Arabidopsis thaliana TTM3 (Triphosphate tunnel metalloenzyme 3)

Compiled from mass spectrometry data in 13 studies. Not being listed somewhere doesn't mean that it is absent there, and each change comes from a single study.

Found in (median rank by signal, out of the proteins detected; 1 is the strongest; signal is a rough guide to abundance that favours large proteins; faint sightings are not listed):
shoot — #2200 of 4800 (2 studies, 1500 to 2800)
rosette — #2700 of 4000 (2 studies, 1700 to 3800)
whole plant — #3100 of 4900 (3 studies, 2900 to 6000)
seedling — #3300 of 5400 (5 studies, 1500 to 3600)
root — #4300 of 7600 (3 studies, 2200 to 4500)
seed — #4900 of 7800 (1 study)

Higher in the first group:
96 h white light vs 0 h (etiolated) [whole seedlings of Arabidopsis thaliana Col-0 grown 3 days in the dark]: 1.6× (n=3)

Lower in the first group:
proUBQ10::sfGFP-MfnG (OMY-producing) vs wild type [shoots of 14-day-old Arabidopsis thaliana seedlings grown on MS Gelzan plates]: 1.7× (n=3)
nitrogen starvation vs control with nitrogen, in atg5 knockout [Arabidopsis thaliana plants]: 1.7× (n=4)